MMP0453 Zinc metalloprotease in Methanococcus maripaludis [Q6M020]

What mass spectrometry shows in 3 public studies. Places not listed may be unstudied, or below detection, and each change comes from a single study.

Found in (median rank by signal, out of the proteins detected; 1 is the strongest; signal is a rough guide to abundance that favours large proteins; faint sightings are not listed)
- cultured cells: no. 480 of 730 (3 studies, 460 to 640)

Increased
- syntrophic coculture of Methanococcus maripaludis and Desulfovibrio vulgaris | HR2 coculture sample 300 vs ancestral coculture | 2.4-fold (n=5)
- syntrophic coculture of Methanococcus maripaludis and Desulfovibrio vulgaris | HR2 coculture sample 1000 vs ancestral coculture | 4.3-fold (n=5)